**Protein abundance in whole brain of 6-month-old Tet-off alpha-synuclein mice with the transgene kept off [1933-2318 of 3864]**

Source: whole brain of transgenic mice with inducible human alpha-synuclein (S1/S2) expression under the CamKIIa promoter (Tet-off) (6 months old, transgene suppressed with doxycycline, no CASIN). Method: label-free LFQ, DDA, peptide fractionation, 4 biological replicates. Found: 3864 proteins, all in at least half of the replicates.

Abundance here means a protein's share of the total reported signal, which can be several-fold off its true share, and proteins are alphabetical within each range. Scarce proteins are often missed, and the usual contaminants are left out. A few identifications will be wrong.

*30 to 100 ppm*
Aacs [Q9D2R0]
Abcf2 [Q99LE6]
Abhd10 [Q6PE15]
Abhd11 [Q8K4F5]
Abhd14b [Q8VCR7]
Acacb [E9Q4Z2]
Acad9 [Q8JZN5]
Acot2 [Q9QYR9]
Ado [Q6PDY2]
Adprs [Q8CG72]
Agap1 [Q8BXK8]
Agfg2 [Q80WC7]
Akr1e2 [Q9DCT1]
Alyref/Alyref2 [O08583]
Anxa11 [P97384]
Ap3m1 [Q9JKC8]
Aplp1 [Q03157]
Arf4 [P61750]
Arhgap12 [Q8C0D4]
Arhgap26 [Q6ZQ82]
Arhgap32 [Q811P8]
Arl6 [O88848]
Arpc1b [Q9WV32]
Asap2 [Q7SIG6]
Ate1 [Q9Z2A5]
Atp8a1 [P70704]
Atxn2 [O70305]
Bag5 [Q8CI32]
Bcat2 [O35855]
Bcr [Q6PAJ1]
Birc6 [O88738]
Bltp3b [A2RSJ4]
Bpgm [P15327]
Btbd17 [Q9DB72]
Btf3 [Q64152]
Cadm2 [Q8BLQ9]
Camsap1 [A2AHC3]
Castor2 [Q8CAB8]
Cbl [P22682]
Cbr4 [Q91VT4]
Cbs [Q91WT9]
Cdc42ep4 [Q9JM96]
Cdk14 [O35495]
Cdk18 [Q04899]
Cfap418 [Q3UJP5]
Cfdp1 [O88271]
Chat [Q03059]
Chl1 [P70232]
Clpp [O88696]
Clstn1 [Q9EPL2]
Cnpy2 [Q9QXT0]
Cpsf6 [Q6NVF9]
Cpt2 [P52825]
Ctnnd2 [O35927]
Cul4a [Q3TCH7]
Cyth2 [P63034]
Czib [Q8BHG2]
Dazap1 [Q9JII5]
Dctn5 [Q9QZB9]
Dctn6 [Q9WUB4]
Ddhd1 [Q80YA3]
Ddi2 [A2ADY9]
Ddx3x [Q62167]
Dennd10 [Q9D8N2]
Desi1 [Q9CQT7]
Dock3 [Q8CIQ7]
Dock9 [Q8BIK4]
Dpp8 [Q80YA7]
Drap1 [Q9D6N5]
Drg1 [P32233]
Dtd2 [Q8BHA3]
Dus3l [Q91XI1]
Ehd2 [Q8BH64]
Eif2b5 [Q8CHW4]
Elavl1 [P70372]
Elavl4 [Q61701]
Elp3 [Q9CZX0]
Engase [Q8BX80]
Erh [P84089]
Exoc6b [A6H5Z3]
Exoc8 [Q6PGF7]
Faf1 [P54731]
Fam169a [Q5XG69]
Fam91a1 [Q3UVG3]
Fars2 [Q99M01]
Fcsk [Q7TMC8]
Fech [P22315]
Fhip2a [Q8CDM8]
Fhit [O89106]
Fkbp15 [Q6P9Q6]
Fn3k [Q9ER35]
Fnta [Q61239]
G3bp1 [P97855]
Gaa [P70699]
Gabarapl1 [Q8R3R8]
Gba2 [Q69ZF3]
Gcat [O88986]
Gfer [P56213]
Gfm1 [Q8K0D5]
Gipc1 [Q9Z0G0]
Gorasp2 [Q99JX3]
Gpm6a [P35802]
Grcc10 [O35127]
Grk3 [Q3UYH7]
Grpel1 [Q99LP6]
Gspt2 [Q149F3]
Gstt1 [Q64471]
Gtpbp1 [O08582]
Gys1 [Q9Z1E4]
Hace1 [Q3U0D9]
Hddc2 [Q3SXD3]
Hdlbp [Q8VDJ3]
Hectd1 [Q69ZR2]
Hmgn5 [Q9JL35]
Hnrnpm [Q9D0E1]
Hnrnpul2 [Q00PI9]
Homer1 [Q9Z2Y3]
Homer3 [Q99JP6]
Hp1bp3 [Q3TEA8]
Hras [Q61411]
Hsdl2 [Q2TPA8]
Hspb1 [P14602]
Hypk [Q9CR41]
Igkc [P01837]
Ikbkg [O88522]
Ilkap [Q8R0F6]
Inpp5f [Q8CDA1]
Ipo4 [Q8VI75]
Iqsec1 [Q8R0S2]
Jpt1 [P97825]
Katnal1 [Q8K0T4]
Kif3a [P28741]
Kifap3 [P70188]
Kifc2 [O08672]
Klhl22 [Q99JN2]
Klhl3 [E0CZ16]
Kpna3 [O35344]
Limch1 [Q3UH68]
Lin7a [Q8JZS0]
Lipe [P54310]
Lsm3 [P62311]
Luc7l2 [Q7TNC4]
Macrod2 [Q3UYG8]
Manf [Q9CXI5]
Map2k2 [Q63932]
Map2k7 [Q8CE90]
Mb [P04247]
Mcrip1 [Q3UGS4]
Mettl26 [Q9DCS2]
Mms19 [Q9D071]
Mrrf [Q9D6S7]
Msra [Q9D6Y7]
Mtcl3 [Q6NZL0]
Mthfd1l [Q3V3R1]
Mtmr7 [Q9Z2C9]
Naa25 [Q8BWZ3]
Nagk [Q9QZ08]
Necab1 [Q8BG18]
Nipsnap3b [Q9CQE1]
Npc2 [Q9Z0J0]
Npepl1 [Q6NSR8]
Nsun2 [Q1HFZ0]
Nudcd1 [Q6PIP5]
Nudt21 [Q9CQF3]
Nudt5 [Q9JKX6]
Numbl [O08919]
Ogfod1 [Q3U0K8]
Osbpl6 [Q8BXR9]
Osbpl8 [B9EJ86]
Osbpl9 [A2A8Z1]
Otud6b [Q8K2H2]
Oxsr1 [Q6P9R2]
Pbx1 [P41778]
Pcbd1 [P61458]
Pcyt1a [P49586]
Pde6d [O55057]
Pgbd5 [D3YZI9]
Pgm2 [Q7TSV4]
Pitpnm2 [Q6ZPQ6]
Plbd2 [Q3TCN2]
Plcb3 [P51432]
Plcd1 [Q8R3B1]
Ppif [Q99KR7]
Ppip5k1 [A2ARP1]
Ppm1b [P36993]
Ppm1g [Q61074]
Ppp1r9b [Q6R891]
Ppp2r2c [Q8BG02]
Prkci [Q62074]
Prkcsh [O08795]
Prrc2a [Q7TSC1]
Prrc2c [Q3TLH4]
Psme3 [P61290]
Ptgr3 [Q8BGC4]
Ptma [P26350]
Puf60 [Q3UEB3]
Pygl [Q9ET01]
Q8C3W1 (Uncharacterized protein C1orf198 homolog)
Ralbp1 [Q62172]
Ralgapb [Q8BQZ4]
Rasgrf2 [P70392]
Rbp1 [Q00915]
Rcan1 [Q9JHG6]
Reps2 [Q80XA6]
Rlbp1 [Q9Z275]
Rock1 [P70335]
Rpa2 [Q62193]
Rpl11 [Q9CXW4]
Rpl19 [P84099]
Rpl28 [P41105]
Rpl35 [Q6ZWV7]
Rpl36 [P47964]
Rpl9 [P51410]
S100a4 [P07091]
Sacm1l [Q9EP69]
Sacs [Q9JLC8]
Sarm1 [Q6PDS3]
Sarnp [Q9D1J3]
Sart3 [Q9JLI8]
Sbds [P70122]
Scrn2 [Q8VCA8]
Scyl1 [Q9EQC5]
Sdr39u1 [Q5M8N4]
Selenom [Q8VHC3]
Selenoo [Q9DBC0]
Sephs2 [P97364]
Sh2b1 [Q91ZM2]
Sh2d5 [Q8JZW5]
Shmt2 [Q9CZN7]
Sirpa [P97797]
Slc17a6 [Q8BLE7]
Slc27a4 [Q91VE0]
Slc30a3 [P97441]
Smg1 [Q8BKX6]
Smg9 [Q9DB90]
Snapin [Q9Z266]
Snrnp70 [Q62376]
Snrpa [Q62189]
Snx15 [Q91WE1]
Stk38l [Q7TSE6]
Strn3 [Q9ERG2]
Stx12 [Q9ER00]
Stx7 [O70439]
Stxbp6 [Q8R3T5]
Synpr [Q8BGN8]
Synrg [Q5SV85]
Tbc1d10b [Q8BHL3]
Tcp11l1 [Q8BTG3]
Thnsl1 [Q8BH55]
Thnsl2 [Q80W22]
Timm13 [P62075]
Tmpo [Q61033]
Tmx2 [Q9D710]
Tnpo1 [Q8BFY9]
Trappc2 [Q9CQP2]
Trappc4 [Q9ES56]
Trappc5 [Q9CQA1]
Trappc6b [Q9D289]
Trnt1 [Q8K1J6]
Tspyl4 [Q8VD63]
Tstd3 [Q9D0B5]
Ttbk1 [Q6PCN3]
Ttc9 [Q3V038]
Ttl [P38585]
Txndc12 [Q9CQU0]
Ubap2l [Q80X50]
Ubqln4 [Q99NB8]
Ubr1 [O70481]
Ubxn2b [Q0KL01]
Uprt [B1AVZ0]
Uqcrh [P99028]
Urm1 [Q9D2P4]
Usp19 [Q3UJD6]
Vps36 [Q91XD6]
Vps37c [Q8R105]
Vps4a [Q8VEJ9]
Washc5 [Q8C2E7]
Wdr26 [Q8C6G8]
Wipf2 [Q6PEV3]
Wnk1 [P83741]
Zc3h15 [Q3TIV5]
Zyx [Q62523]

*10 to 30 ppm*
Abcf1 [Q6P542]
Abraxas2 [Q3TCJ1]
Acp6 [Q8BP40]
Akt2 [Q60823]
Anapc5 [Q8BTZ4]
Ank1 [Q02357]
Ankmy2 [Q3TPE9]
Apba1 [B2RUJ5]
Apip [Q9WVQ5]
Arhgef1 [Q61210]
Atg16l1 [Q8C0J2]
Atg2b [Q80XK6]
Atl2 [Q6PA06]
Bzw2 [Q91VK1]
C2cd2l [Q80X80]
Cdc23 [Q8BGZ4]
Cnot7 [Q60809]
Coro6 [Q920M5]
Crat [P47934]
Crppa [Q5RJG7]
Ctps2 [P70303]
Ctss [O70370]
Cyb5a [P56395]
Ddx42 [Q810A7]
Dlgap4 [B1AZP2]
Dmwd [Q08274]
Dock4 [P59764]
Dpp7 [Q9ET22]
Dyrk1a [Q61214]
Ech1 [O35459]
Epg5 [Q80TA9]
Epn2 [Q8CHU3]
Etnppl [Q8BWU8]
Evl [P70429]
Fbxl15 [Q91W61]
Fdxr [Q61578]
Fry [E9Q8I9]
Gk [Q64516]
Gldc [Q91W43]
Gm2a [Q60648]
Gmds [Q8K0C9]
Haghl [Q9DB32]
Igbp1 [Q61249]
Iqgap1 [Q9JKF1]
Isoc2b [Q9DCC7]
Itpk1 [Q8BYN3]
Larp6 [Q8BN59]
Limd2 [Q8BGB5]
Lrba [Q9ESE1]
Lsm2 [O35900]
Mccc2 [Q3ULD5]
Mrpl13 [Q9D1P0]
Naprt [Q8CC86]
Nfia [Q02780]
Nono [Q99K48]
Nrip2 [Q9JHR9]
Ntaq1 [Q80WB5]
Nudt16 [Q6P3D0]
Pde12 [Q3TIU4]
Pde4a [O89084]
Pdp1 [Q3UV70]
Pex5l [Q8C437]
Pmm2 [Q9Z2M7]
Polr2i [P60898]
Ppp2r5b [Q6PD28]
Prkra [Q9WTX2]
Ptrhd1 [D3Z4S3]
Rab18 [P35293]
Ralgapa1 [Q6GYP7]
Rasgrp1 [Q9Z1S3]
Rbbp7 [Q60973]
Reps1 [O54916]
Ric8a [Q3TIR3]
Rims3 [Q80U57]
Rps6ka5 [Q8C050]
Sf3b3 [Q921M3]
Smap [Q9R0P4]
Smarcd1 [Q61466]
Srcin1 [Q9QWI6]
Srp14 [P16254]
Srpk2 [O54781]
Stard10 [Q9JMD3]
Tbc1d9b [Q5SVR0]
Tbce [Q8CIV8]
Tnfaip8 [Q921Z5]
Tnik [P83510]
Trap1 [Q9CQN1]
Trappc12 [Q8K2L8]
Tsc1 [Q9EP53]
Ttc38 [A3KMP2]
Txnrd2 [Q9JLT4]
Uap1 [Q91YN5]
Ube2q1 [Q7TSS2]
Ube4a [E9Q735]
Ube4b [Q9ES00]
Unc119 [Q9Z2R6]
Usp47 [Q8BY87]
Vipas39 [Q8BGQ1]
Vps28 [Q9D1C8]
Vwa8 [Q8CC88]
Wdr91 [Q7TMQ7]
Yjefn3 [F6W8I0]
Zc3h4 [Q6ZPZ3]
Zer1 [Q80ZJ6]